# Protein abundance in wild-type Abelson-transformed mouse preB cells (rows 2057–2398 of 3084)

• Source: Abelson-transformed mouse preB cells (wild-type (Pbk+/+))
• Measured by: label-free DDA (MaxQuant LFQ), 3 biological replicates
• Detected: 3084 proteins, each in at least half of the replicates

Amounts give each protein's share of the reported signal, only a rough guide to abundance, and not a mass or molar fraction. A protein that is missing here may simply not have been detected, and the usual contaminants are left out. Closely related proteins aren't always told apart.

ATP-dependent RNA helicase DDX24 (Ddx24) [Q9ESV0]: 23 ppm; Protein LLP homolog (Llph) [Q9D945]: 23 ppm; Serine/threonine-protein kinase Chk1 (Chek1) [O35280]: 23 ppm; RNA polymerase-associated protein CTR9 homolog (Ctr9) [Q62018]: 23 ppm; Ubiquitin domain-containing protein UBFD1 (Ubfd1) [Q78JW9]: 23 ppm; Isoaspartyl peptidase/L-asparaginase (Asrgl1) [Q8C0M9]: 23 ppm; KRR1 small subunit processome component homolog (Krr1) [Q8BGA5]: 23 ppm; Ubiquitin recognition factor in ER-associated degradation protein 1 (Ufd1) [P70362]: 23 ppm; E3 ubiquitin-protein ligase RNF114 (Rnf114) [Q9ET26]: 23 ppm; Wings apart-like protein homolog (Wapl) [Q65Z40]: 23 ppm; Dedicator of cytokinesis protein 10 (Dock10) [Q8BZN6]: 23 ppm.
Ubiquitin-like-conjugating enzyme ATG3 (Atg3) [Q9CPX6]: 23 ppm; Dual specificity mitogen-activated protein kinase kinase 3 (Map2k3) [O09110]: 23 ppm; 7SK snRNA methylphosphate capping enzyme (Mepce) [Q8K3A9]: 23 ppm; Integrator complex subunit 3 (Ints3) [Q7TPD0]: 23 ppm; Membrane-associated progesterone receptor component 1 (Pgrmc1) [O55022]: 23 ppm; DNA excision repair protein ERCC-6-like (Ercc6l) [Q8BHK9]: 23 ppm; 6-phosphofructo-2-kinase/fructose-2, 6-biphosphatase 3 splice variant 2 (Pfkfb3) [A7UAK5]: 23 ppm; Serine/threonine-protein kinase 38 (Stk38) [Q91VJ4]: 23 ppm; Pyruvate dehydrogenase protein X component, mitochondrial (Pdhx) [Q8BKZ9]: 23 ppm; Chromatin assembly factor 1 subunit B (Chaf1b) [Q9D0N7]: 23 ppm; Histone-lysine N-methyltransferase EHMT1 (Ehmt1) [Q5DW34]: 23 ppm.
Dephospho-CoA kinase domain-containing protein (Dcakd) [Q8BHC4]: 23 ppm; Ankyrin repeat domain-containing protein 17 (Ankrd17) [Q99NH0]: 23 ppm; Chromodomain-helicase-DNA-binding protein 8 (Chd8) [Q09XV5]: 23 ppm; Centrin-2 (Cetn2) [Q9R1K9]: 23 ppm; Band 4.1-like protein 5 (Epb41l5) [Q8BGS1]: 23 ppm; Ubiquilin-4 (Ubqln4) [Q99NB8]: 23 ppm; ADP-dependent glucokinase (Adpgk) [Q8VDL4]: 23 ppm; WD repeat-containing protein 82 (Wdr82) [Q8BFQ4]: 23 ppm; 5'-AMP-activated protein kinase subunit gamma-1 (Prkag1) [O54950]: 23 ppm; DNA repair protein SWI5 homolog (Swi5) [Q8K3D3]: 23 ppm; Methylmalonyl-CoA mutase, mitochondrial (Mmut) [P16332]: 23 ppm.
A-kinase anchor protein 13 (Akap13) [E9Q394]: 23 ppm; ADP-ribosylation factor-binding protein GGA2 (Gga2) [Q6P5E6]: 23 ppm; Protein SDA1 homolog (Sdad1) [Q80UZ2]: 22 ppm; Acyl carrier protein, mitochondrial (Ndufab1) [Q9CR21]: 22 ppm; BRI3-binding protein (Bri3bp) [Q8BXV2]: 22 ppm; Dynein axonemal heavy chain 7 (Dnah7c) [A0A087WR13]: 22 ppm, seen in 2 of 3; Ras-related protein Rab-21 (Rab21) [P35282]: 22 ppm; Ragulator complex protein LAMTOR5 (Lamtor5) [Q9D1L9]: 22 ppm; Thioredoxin, mitochondrial (Txn2) [P97493]: 22 ppm; BRCA2 and CDKN1A-interacting protein (Bccip) [Q9CWI3]: 22 ppm; CCR4-NOT transcription complex subunit 8 (Cnot8) [Q9D8X5]: 22 ppm.
Ras-related protein Rab-35 (Rab35) [Q6PHN9]: 22 ppm; Electrogenic aspartate/glutamate antiporter SLC25A12, mitochondrial (Slc25a12) [Q8BH59]: 22 ppm; eEF1A lysine and N-terminal methyltransferase (Mettl13) [Q91YR5]: 22 ppm; Nuclear pore complex protein Nup85 (Nup85) [Q8R480]: 22 ppm; Dolichyl-diphosphooligosaccharide--protein glycosyltransferase subunit MAGT1 (Magt1) [Q9CQY5]: 22 ppm; Bifunctional UDP-N-acetylglucosamine 2-epimerase/N-acetylmannosamine kinase (Gne) [Q91WG8]: 22 ppm; Friend leukemia integration 1 transcription factor (Fli1) [P26323]: 22 ppm; Nucleoporin p58/p45 (Nup58) [Q8R332]: 22 ppm; Importin subunit alpha-7 (Kpna6) [O35345]: 22 ppm; Retinoblastoma-binding protein 5 (Rbbp5) [Q8BX09]: 22 ppm; Amyloid beta A4 precursor protein-binding family B member 1-interacting protein (Apbb1ip) [Q8R5A3]: 22 ppm.
Protein phosphatase 1 regulatory subunit 14B (Ppp1r14b) [Q62084]: 22 ppm; PHD finger-like domain-containing protein 5A (Phf5a) [P83870]: 22 ppm; Histone-lysine N-methyltransferase EHMT2 (Ehmt2) [Q9Z148]: 22 ppm; Secretory carrier-associated membrane protein 2 (Scamp2) [Q9ERN0]: 22 ppm; Pre-mRNA-splicing factor ISY1 homolog (Isy1) [Q69ZQ2]: 22 ppm; GPI-anchor transamidase component PIGS (Pigs) [Q6PD26]: 21 ppm; Histone-lysine N-methyltransferase NSD2 (Nsd2) [Q8BVE8]: 21 ppm; Small nuclear ribonucleoprotein E (Snrpe) [P62305]: 21 ppm; tRNA N6-adenosine threonylcarbamoyltransferase (Osgep) [Q8BWU5]: 21 ppm; 5'-AMP-activated protein kinase catalytic subunit alpha-1 (Prkaa1) [Q5EG47]: 21 ppm; CCR4-NOT transcription complex subunit 3 (Cnot3) [Q8K0V4]: 21 ppm.
Cleavage and polyadenylation specificity factor subunit 4 (Cpsf4) [Q8BQZ5]: 21 ppm; ADP-ribosylation factor-like protein 3 (Arl3) [Q9WUL7]: 21 ppm; Protein unc-119 homolog B (Unc119b) [Q8C4B4]: 21 ppm; Cytohesin-1 (Cyth1/Cyth3/Cyth2) [Q9QX11]: 21 ppm; Coiled-coil domain-containing protein 22 (Ccdc22) [Q9JIG7]: 21 ppm; THO complex subunit 1 (Thoc1) [Q8R3N6]: 21 ppm; 17S U2 SnRNP complex component HTATSF1 (Htatsf1) [Q8BGC0]: 21 ppm; Serine/threonine-protein phosphatase 2B catalytic subunit beta isoform (Ppp3cb/Ppp3ca) [P48453]: 21 ppm; Integrator complex subunit 6 (Ints6) [Q6PCM2]: 21 ppm; Lactoylglutathione lyase (Glo1) [Q9CPU0]: 21 ppm; Dynein axonemal assembly factor 5 (Dnaaf5) [B9EJR8]: 21 ppm.
Erlin-2 (Erlin2/Erlin1) [Q8BFZ9]: 21 ppm; Chromatin assembly factor 1 subunit A (Chaf1a) [Q9QWF0]: 21 ppm; NADH dehydrogenase [ubiquinone] 1 alpha subcomplex subunit 12 (Ndufa12) [Q7TMF3]: 21 ppm; NADH dehydrogenase [ubiquinone] 1 alpha subcomplex assembly factor 2 (Ndufaf2) [Q59J78]: 21 ppm; Casein kinase I isoform alpha (Csnk1a1) [Q8BK63]: 21 ppm; E3 ubiquitin-protein ligase RING2 (Rnf2) [Q9CQJ4]: 21 ppm; Polyhomeotic-like protein 2 (Phc2) [Q9QWH1]: 21 ppm; ATP-dependent RNA helicase DDX54 (Ddx54) [Q8K4L0]: 21 ppm; Poly(A)-specific ribonuclease PARN (Parn) [Q8VDG3]: 21 ppm; Protein ecdysoneless homolog (Ecd) [Q9CS74]: 21 ppm; ATP synthase peripheral stalk subunit F6, mitochondrial (Atp5pf) [P97450]: 21 ppm.
Pre-mRNA-splicing factor 18 (Prpf18) [Q8BM39]: 21 ppm; Death-inducer obliterator 1 (Dido1) [Q8C9B9]: 21 ppm; Methionine synthase (Mtr) [A6H5Y3]: 21 ppm, seen in 2 of 3; STING ER exit protein (Steep1) [Q8VDP2]: 21 ppm; Glutamine--fructose-6-phosphate aminotransferase [isomerizing] 1 (Gfpt1) [P47856]: 21 ppm; Probable ATP-dependent RNA helicase DDX20 (Ddx20) [Q9JJY4]: 21 ppm; Prefoldin subunit 5 (Pfdn5) [Q9WU28]: 21 ppm; Arf-GAP domain and FG repeat-containing protein 1 (Agfg1) [Q8K2K6]: 21 ppm; Adenylyltransferase and sulfurtransferase MOCS3 (Mocs3) [A2BDX3]: 21 ppm; Striatin-4 (Strn4) [P58404]: 21 ppm; Stromal membrane-associated protein 2 (Smap2) [Q7TN29]: 21 ppm.
Large ribosomal subunit protein mL48 (Mrpl48) [Q8JZS9]: 21 ppm; ATP-dependent DNA helicase DDX31 (Ddx31) [Q6NZQ2]: 21 ppm; Cyclin-H (Ccnh) [Q61458]: 21 ppm; Synaptojanin-2-binding protein (Synj2bp) [Q9D6K5]: 20 ppm; Dr1-associated corepressor (Drap1) [Q9D6N5]: 20 ppm; Polymerase delta-interacting protein 2 (Poldip2) [Q91VA6]: 20 ppm; UBX domain-containing protein 4 (Ubxn4) [Q8VCH8]: 20 ppm; NADH dehydrogenase [ubiquinone] iron-sulfur protein 5 (Ndufs5) [Q99LY9]: 20 ppm; Ubiquitin-like protein 7 (Ubl7) [Q91W67]: 20 ppm; Lysosome membrane protein 2 (Scarb2) [O35114]: 20 ppm; Ribonuclease P protein subunit p30 (Rpp30) [O88796]: 20 ppm.
Secretory carrier-associated membrane protein 3 (Scamp3) [O35609]: 20 ppm; DDB1- and CUL4-associated factor 1 (Dcaf1) [Q80TR8]: 20 ppm; Probable ATP-dependent RNA helicase DDX56 (Ddx56) [Q9D0R4]: 20 ppm; Plectin (Plec) [Q9QXS1]: 20 ppm; Complement component C1q receptor (Cd93) [O89103]: 20 ppm; Glutathione reductase, mitochondrial (Gsr) [P47791]: 20 ppm; Cullin-5 (Cul5) [Q9D5V5]: 20 ppm; DNA replication complex GINS protein PSF2 (Gins2) [Q9D600]: 20 ppm; DNA-directed RNA polymerase II subunit RPB7 (Polr2g) [P62488]: 20 ppm; Surfeit locus protein 4 (Surf4) [Q64310]: 20 ppm; Elongation factor-like GTPase 1 (Efl1) [Q8C0D5]: 20 ppm.
Angio-associated migratory cell protein (Aamp) [J3QN89]: 20 ppm; SWI/SNF-related matrix-associated actin-dependent regulator of chromatin subfamily A containing DEAD/H box 1 (Smarcad1) [Q04692]: 20 ppm; CD2-associated protein (Cd2ap) [Q9JLQ0]: 20 ppm; E3 ubiquitin-protein ligase TRIM33 (Trim33) [Q99PP7]: 20 ppm; AP-2 complex subunit sigma (Ap2s1) [P62743]: 20 ppm; Pumilio homolog 2 (Pum2) [Q80U58]: 20 ppm; Tyrosine-protein phosphatase non-receptor type 7 (Ptpn7) [Q8BUM3]: 20 ppm; Ubiquitin-like domain-containing CTD phosphatase 1 (Ublcp1) [Q8BGR9]: 20 ppm; AP-1 complex subunit sigma-1A (Ap1s1) [P61967]: 20 ppm; Nucleoporin NUP188 (Nup188) [Q6ZQH8]: 20 ppm; Antigen peptide transporter 2 (Tap2) [P36371]: 19 ppm.
Nucleolar complex protein 4 homolog (Noc4l) [Q8BHY2]: 19 ppm; Transmembrane protein 43 (Tmem43) [Q9DBS1]: 19 ppm; Small ribosomal subunit protein mS31 (Mrps31) [Q61733]: 19 ppm; Protein regulator of cytokinesis 1 (Prc1) [Q99K43]: 19 ppm; Putative divalent cation/proton antiporter TMEM165 (Tmem165) [P52875]: 19 ppm; Nicastrin (Ncstn) [P57716]: 19 ppm; Vacuolar protein-sorting-associated protein 36 (Vps36) [Q91XD6]: 19 ppm; B-cell antigen receptor complex-associated protein beta chain (Cd79b) [P15530]: 19 ppm; Sentrin-specific protease 3 (Senp3) [Q9EP97]: 19 ppm; Superkiller complex protein 3 (Skic3) [F8VPK0]: 19 ppm; Golgi phosphoprotein 3 (Golph3) [Q9CRA5]: 19 ppm.
tRNA methyltransferase 10 homolog C (Trmt10c) [Q3UFY8]: 19 ppm; Sideroflexin-3 (Sfxn3) [Q91V61]: 19 ppm; G1/S-specific cyclin-D3 (Ccnd3) [P30282]: 19 ppm; Ribosomal RNA-processing protein 8 (Rrp8) [Q9DB85]: 19 ppm; Large ribosomal subunit protein uL4m (Mrpl4) [Q9DCU6]: 19 ppm; Arf-GAP with Rho-GAP domain, ANK repeat and PH domain-containing protein 1 (Arap1) [Q4LDD4]: 19 ppm; Serine/threonine-protein phosphatase 1 regulatory subunit 10 (Ppp1r10) [Q80W00]: 19 ppm; CD81 antigen (Cd81) [P35762]: 19 ppm; Protein LSM14 homolog B (Lsm14b) [Q8CGC4]: 19 ppm; RNA polymerase-associated protein LEO1 (Leo1) [Q5XJE5]: 19 ppm; Target of EGR1 protein 1 (Toe1) [Q9D2E2]: 19 ppm.
Metaxin-2 (Mtx2) [O88441]: 19 ppm; Pogo transposable element with ZNF domain (Pogz) [Q8BZH4]: 19 ppm; IST1 homolog (Ist1) [Q9CX00]: 19 ppm; DNA replication complex GINS protein SLD5 (Gins4) [Q99LZ3]: 19 ppm; Tyrosine-protein phosphatase non-receptor type 11 (Ptpn11) [P35235]: 19 ppm; Ankyrin repeat and LEM domain-containing protein 2 (Ankle2) [Q6P1H6]: 19 ppm; Integrator complex subunit 11 (Ints11) [Q9CWS4]: 19 ppm; Large ribosomal subunit protein uL2m (Mrpl2) [Q9D773]: 19 ppm; Protein RER1 (Rer1) [Q9CQU3]: 19 ppm; Glycerol-3-phosphate phosphatase (Pgp) [Q8CHP8]: 19 ppm; Argininosuccinate synthase (Ass1) [P16460]: 19 ppm.
Large ribosomal subunit protein uL30-like 1 (Rpl7l1) [Q9D8M4]: 19 ppm; B-lymphocyte antigen CD19 (Cd19) [P25918]: 19 ppm; Serine/threonine-protein kinase RIO2 (Riok2) [Q9CQS5]: 19 ppm; UDP-N-acetylhexosamine pyrophosphorylase-like protein 1 (Uap1l1) [Q3TW96]: 19 ppm; Double-stranded RNA-binding protein Staufen homolog 1 (Stau1) [Q9Z108]: 18 ppm; Biliverdin reductase A (Blvra) [Q9CY64]: 18 ppm; Serine/threonine-protein phosphatase 6 regulatory ankyrin repeat subunit B (Ankrd44) [B2RXR6]: 18 ppm; Serine/threonine-protein phosphatase 4 regulatory subunit 3B (Ppp4r3b) [Q922R5]: 18 ppm; Spermatogenesis-associated protein 13 (Spata13) [Q5DU57]: 18 ppm; ATP-binding cassette sub-family D member 3 (Abcd3) [P55096]: 18 ppm; PHD finger protein 6 (Phf6) [Q9D4J7]: 18 ppm.
Probable arginine--tRNA ligase, mitochondrial (Rars2) [Q3U186]: 18 ppm; NEDD8-activating enzyme E1 regulatory subunit (Nae1) [Q8VBW6]: 18 ppm; Cytochrome c oxidase subunit NDUFA4 (Ndufa4) [Q62425]: 18 ppm; Thioredoxin domain-containing protein 12 (Txndc12) [Q9CQU0]: 18 ppm; Non-structural maintenance of chromosomes element 1 homolog (Nsmce1) [Q9D720]: 18 ppm; Semaphorin-4D (Sema4d) [O09126]: 18 ppm; Negative elongation factor B (Nelfb) [Q8C4Y3]: 18 ppm; AMP deaminase 2 (Ampd2) [Q9DBT5]: 18 ppm; Serine/threonine-protein kinase VRK3 (Vrk3) [Q8K3G5]: 18 ppm; NADH dehydrogenase [ubiquinone] iron-sulfur protein 6, mitochondrial (Ndufs6) [P52503]: 18 ppm, seen in 2 of 3; Transmembrane 9 superfamily member 4 (Tm9sf4) [Q8BH24]: 18 ppm.
Signal recognition particle 19 kDa protein (Srp19) [Q9D7A6]: 18 ppm; Translocating chain-associated membrane protein 1 (Tram1) [Q91V04]: 18 ppm; Ubiquitin-conjugating enzyme E2 H (Ube2h) [P62257]: 18 ppm; Polynucleotide 5'-hydroxyl-kinase NOL9 (Nol9) [Q3TZX8]: 18 ppm; Dual specificity mitogen-activated protein kinase kinase 1 (Map2k1) [P31938]: 18 ppm; N-alpha-acetyltransferase 20 (Naa20) [P61600]: 18 ppm; Calpain small subunit 1 (Capns1) [O88456]: 18 ppm; Negative elongation factor D (Nelfcd) [Q922L6]: 18 ppm; DCN1-like protein 5 (Dcun1d5) [Q9CXV9]: 18 ppm; Zinc finger protein 512 (Znf512) [Q69Z99]: 18 ppm; Synaptosomal-associated protein 23 (Snap23) [O09044]: 18 ppm.
Ataxin-7-like protein 3B (Atxn7l3b) [Q3UD01]: 18 ppm; Transcription factor Sp1 (Sp1) [O89090]: 18 ppm; Integrator complex subunit 4 (Ints4) [Q8CIM8]: 18 ppm; Microtubule-associated protein 1S (Map1s) [Q8C052]: 18 ppm; Carnitine O-palmitoyltransferase 1, liver isoform (Cpt1a) [P97742]: 18 ppm; OTU domain-containing protein 4 (Otud4) [B2RRE7]: 18 ppm; U8 snoRNA-decapping enzyme (Nudt16) [Q6P3D0]: 18 ppm; Protein arginine N-methyltransferase 7 (Prmt7) [Q922X9]: 18 ppm; Testis-expressed protein 10 (Tex10) [Q3URQ0]: 18 ppm; Bifunctional arginine demethylase and lysyl-hydroxylase JMJD6 (Jmjd6) [Q9ERI5]: 18 ppm; General transcription factor 3C polypeptide 4 (Gtf3c4) [Q8BMQ2]: 18 ppm.
Glycogen synthase kinase-3 beta (Gsk3b) [Q9WV60]: 18 ppm; Density-regulated protein (Denr) [Q9CQJ6]: 18 ppm; Syntaxin-5 (Stx5) [Q8K1E0]: 17 ppm; Nuclear cap-binding protein subunit 2 (Ncbp2) [Q9CQ49]: 17 ppm; Protein diaphanous homolog 1 (Diaph1) [O08808]: 17 ppm; DNA/RNA-binding protein KIN17 (Kin) [Q8K339]: 17 ppm; Rho GTPase-activating protein 25 (Arhgap25) [Q8BYW1]: 17 ppm, seen in 2 of 3; WD repeat-containing protein 48 (Wdr48) [Q8BH57]: 17 ppm; Calpastatin (Cast) [P51125]: 17 ppm; Large ribosomal subunit protein mL39 (Mrpl39) [Q9JKF7]: 17 ppm; Golgi-resident adenosine 3',5'-bisphosphate 3'-phosphatase (Bpnt2) [Q80V26]: 17 ppm.
Elongin-A (Eloa) [Q8CB77]: 17 ppm; Small ribosomal subunit protein bS1m (Mrps28) [Q9CY16]: 17 ppm; Large ribosomal subunit protein uL24m (Mrpl24) [Q9CQ06]: 17 ppm; Integrator complex subunit 13 (IntS13) [Q8QZV7]: 17 ppm; E3 ubiquitin-protein ligase BRE1B (Rnf40) [Q3U319]: 17 ppm; Nitric oxide synthase-interacting protein (Nosip) [Q9D6T0]: 17 ppm; PIH1 domain-containing protein 1 (Pih1d1) [Q9CQJ2]: 17 ppm; Isovaleryl-CoA dehydrogenase, mitochondrial (Ivd) [Q9JHI5]: 17 ppm; Proteasome activator complex subunit 4 (Psme4) [Q5SSW2]: 17 ppm; Vacuolar protein sorting-associated protein 28 homolog (Vps28) [Q9D1C8]: 17 ppm; Sorting nexin-12 (Snx12) [O70493]: 17 ppm.
NEDD8-activating enzyme E1 catalytic subunit (Uba3) [Q8C878]: 17 ppm; Geminin (Gmnn) [O88513]: 17 ppm; Peptidyl-prolyl cis-trans isomerase F, mitochondrial (Ppif) [Q99KR7]: 17 ppm; Pre-mRNA-splicing factor 38B (Prpf38b) [Q80SY5]: 17 ppm; F-box only protein 3 (Fbxo3) [Q9DC63]: 17 ppm; Glucose 1,6-bisphosphate synthase (Pgm2l1) [Q8CAA7]: 17 ppm; RNA polymerase II subunit A C-terminal domain phosphatase (Ctdp1) [Q7TSG2]: 17 ppm; Unconventional myosin-IXb (Myo9b) [Q9QY06]: 17 ppm; PCI domain-containing protein 2 (Pcid2) [Q8BFV2]: 17 ppm; Ribosome biogenesis protein SLX9 homolog (Slx9) [P58468]: 17 ppm; Differentially expressed in FDCP 6 (Def6) [Q8C2K1]: 17 ppm.
AP-3 complex subunit beta-1 (Ap3b1) [Q9Z1T1]: 17 ppm; Sorting nexin-4 (Snx4) [Q91YJ2]: 17 ppm; Solute carrier family 4 (anion exchanger), member 1, adaptor protein (Slc4a1ap) [E9PX68]: 17 ppm; Centrosomal protein 43 (Cep43) [Q66JX5]: 17 ppm; Protein archease (Zbtb8os) [Q505B7]: 17 ppm; BMS1 homolog, ribosome assembly protein (Yeast) (Bms1) [Q6PGF5]: 17 ppm; Transcriptional regulator ATRX (Atrx) [Q61687]: 17 ppm; Large ribosomal subunit protein mL65 (Mrps30) [Q9D0G0]: 17 ppm; B-cell CLL/lymphoma 7 protein family member A (Bcl7a) [Q9CXE2]: 17 ppm; Signal transducer and activator of transcription 5B (Stat5b/Stat5a) [P42232]: 17 ppm; Syntaxin-12 (Stx12) [Q9ER00]: 17 ppm.
Proteasome assembly chaperone 3 (Psmg3) [Q9CZH3]: 17 ppm; Nischarin (Nisch) [Q80TM9]: 16 ppm; Tubulin-specific chaperone E (Tbce) [Q8CIV8]: 16 ppm; Eukaryotic translation initiation factor 2D (Eif2d) [Q61211]: 16 ppm; Microtubule-associated protein RP/EB family member 2 (Mapre2) [Q8R001]: 16 ppm; Armadillo repeat-containing protein 10 (Armc10) [Q9D0L7]: 16 ppm; Nuclear receptor coactivator 5 (Ncoa5) [Q91W39]: 16 ppm; DNA ligase 3 (Lig3) [P97386]: 16 ppm; E3 ubiquitin-protein ligase listerin (Ltn1) [Q6A009]: 16 ppm; Integrator complex subunit 9 (Ints9) [Q8K114]: 16 ppm, seen in 2 of 3; Unconventional myosin-XVIIIa (Myo18a) [Q9JMH9]: 16 ppm.
Putative hydrolase DDAH2 (Ddah2) [Q99LD8]: 16 ppm; Exosome complex component RRP45 (Exosc9) [Q9JHI7]: 16 ppm; Protein zwilch homolog (Zwilch) [Q8R060]: 16 ppm; Adhesion G-protein coupled receptor G1 (Adgrg1) [Q8K209]: 16 ppm; Thymidylate kinase (Dtymk) [P97930]: 16 ppm; 2-oxoisovalerate dehydrogenase subunit alpha, mitochondrial (Bckdha) [P50136]: 16 ppm; 2-aminoethanethiol dioxygenase (Ado) [Q6PDY2]: 16 ppm; Iron-sulfur cluster assembly 2 homolog, mitochondrial (Isca2) [Q9DCB8]: 16 ppm; Aminopeptidase B (Rnpep) [Q8VCT3]: 16 ppm; U3 small nucleolar RNA-interacting protein 2 (Rrp9) [Q91WM3]: 16 ppm; Transcription factor p65 (Rela) [Q04207]: 16 ppm.
Delta(24)-sterol reductase (Dhcr24) [Q8VCH6]: 16 ppm; Stromal interaction molecule 1 (Stim1) [P70302]: 16 ppm; Platelet-activating factor acetylhydrolase IB subunit alpha2 (Pafah1b2) [Q61206]: 16 ppm; Large ribosomal subunit protein uL11m (Mrpl11) [Q9CQF0]: 16 ppm; Phosphopentomutase (Pgm2) [Q7TSV4]: 16 ppm; Dynein axonemal assembly factor 10 (Dnaaf10) [Q8BGF3]: 16 ppm; H/ACA ribonucleoprotein complex subunit 1 (Gar1) [Q9CY66]: 16 ppm, seen in 2 of 3; Histone chaperone ASF1A (Asf1a) [Q9CQE6]: 16 ppm; DDB1- and CUL4-associated factor 13 (Dcaf13) [Q6PAC3]: 16 ppm; Polyadenylate-binding protein-interacting protein 1 (Paip1) [Q8VE62]: 16 ppm; U6 snRNA-associated Sm-like protein LSm5 (Lsm5) [P62322]: 16 ppm.
Alpha-adducin (Add1) [Q9QYC0]: 16 ppm; Sepiapterin reductase (Spr) [Q64105]: 16 ppm; Mitochondrial 2-oxoglutarate/malate carrier protein (Slc25a11) [Q9CR62]: 16 ppm; Protein Wiz (Wiz) [O88286]: 16 ppm; UTP--glucose-1-phosphate uridylyltransferase (Ugp2) [Q91ZJ5]: 16 ppm; Rho GTPase-activating protein 11A (Arhgap11a) [Q80Y19]: 16 ppm; Splicing factor C9orf78 homolog (Q3TQI7): 16 ppm; Homeobox protein cut-like 1 (Cux1) [P53564]: 16 ppm; Integrin beta-2 (Itgb2) [P11835]: 16 ppm; Golgi-specific brefeldin A-resistance guanine nucleotide exchange factor 1 (Gbf1) [Q6DFZ1]: 16 ppm; Protein phosphatase methylesterase 1 (Ppme1) [Q8BVQ5]: 16 ppm.
RAS protein activator like-3 (Rasal3) [Q8C2K5]: 16 ppm; AP-1 complex subunit gamma-1 (Ap1g1) [P22892]: 16 ppm; Intraflagellar transport protein 22 homolog (Ift22) [Q9DAI2]: 16 ppm; Acylglycerol kinase, mitochondrial (Agk) [Q9ESW4]: 15 ppm; Cyclin-dependent kinases regulatory subunit 2 (Cks2) [P56390]: 15 ppm; V-type proton ATPase subunit C 1 (Atp6v1c1) [Q9Z1G3]: 15 ppm; G-patch domain and KOW motifs-containing protein (Gpkow) [Q56A08]: 15 ppm; Ubiquitin-conjugating enzyme E2 Q1 (Ube2q1) [Q7TSS2]: 15 ppm; Signal transducer and activator of transcription 3 (Stat3) [P42227]: 15 ppm; CD44 antigen (Cd44) [P15379]: 15 ppm; Bromodomain-containing protein 2 (Brd2) [Q7JJ13]: 15 ppm.
Periodic tryptophan protein 2 homolog (Pwp2) [Q8BU03]: 15 ppm; Protein Niban 2 (Niban2) [Q8R1F1]: 15 ppm; NADH dehydrogenase [ubiquinone] 1 beta subcomplex subunit 7 (Ndufb7) [Q9CR61]: 15 ppm; POU domain, class 2, transcription factor 1 (Pou2f1) [P25425]: 15 ppm; cAMP-dependent protein kinase catalytic subunit alpha (Prkaca) [P05132]: 15 ppm; Enoyl-[acyl-carrier-protein] reductase, mitochondrial (Mecr) [Q9DCS3]: 15 ppm; Cytoplasmic 60S subunit biogenesis factor ZNF622 (Znf622) [Q91VY9]: 15 ppm; Mitogen-activated protein kinase 3 (Mapk3) [Q63844]: 15 ppm; Small ribosomal subunit protein uS7m (Mrps7) [Q80X85]: 15 ppm; Dehydrogenase/reductase SDR family member 4 (Dhrs4) [Q99LB2]: 15 ppm; Metal-response element-binding transcription factor 2 (Mtf2) [Q02395]: 15 ppm.
5'-AMP-activated protein kinase subunit beta-1 (Prkab1) [Q9R078]: 15 ppm; Phosducin-like protein 3 (Pdcl3) [Q8BVF2]: 15 ppm; NADPH--cytochrome P450 reductase (Por) [P37040]: 15 ppm; HECT domain E3 ubiquitin protein ligase 4 (Hectd4) [E9Q2E4]: 15 ppm; RWD domain-containing protein 4 (Rwdd4) [Q9CPR1]: 15 ppm; mRNA-decapping enzyme 1A (Dcp1a) [Q91YD3]: 15 ppm; Interferon regulatory factor 8 (Irf8) [P23611]: 15 ppm; Serine/threonine-protein kinase TAO3 (Taok3) [Q8BYC6]: 15 ppm; DNA-directed RNA polymerase I subunit RPA2 (Polr1b) [P70700]: 15 ppm; Glutamine amidotransferase-like class 1 domain-containing protein 1 (Gatd1) [Q8BFQ8]: 15 ppm; Adipose-secreted signaling protein (Adissp) [Q9D1K7]: 15 ppm.
GDP-fucose protein O-fucosyltransferase 1 (Pofut1) [Q91ZW2]: 15 ppm; RNA-binding protein 4 (Rbm4) [Q8C7Q4]: 15 ppm; Ragulator complex protein LAMTOR1 (Lamtor1) [Q9CQ22]: 15 ppm; Porphobilinogen deaminase (Hmbs) [P22907]: 15 ppm; TRAF3-interacting JNK-activating modulator (Traf3ip3) [Q8C0G2]: 15 ppm; Protein VAC14 homolog (Vac14) [Q80WQ2]: 15 ppm; RNA-binding protein FXR2 (Fxr2) [Q9WVR4]: 15 ppm; Vacuolar-sorting protein SNF8 (Snf8) [Q9CZ28]: 15 ppm; Large ribosomal subunit protein mL41 (Mrpl41) [Q9CQN7]: 15 ppm; Remodeling and spacing factor 1 (Rsf1) [E9PWW9]: 15 ppm; Ubiquinol-cytochrome c reductase complex assembly factor 2 (Uqcc2) [Q9CQY6]: 15 ppm.
Histone acetyltransferase KAT7 (Kat7) [Q5SVQ0]: 15 ppm.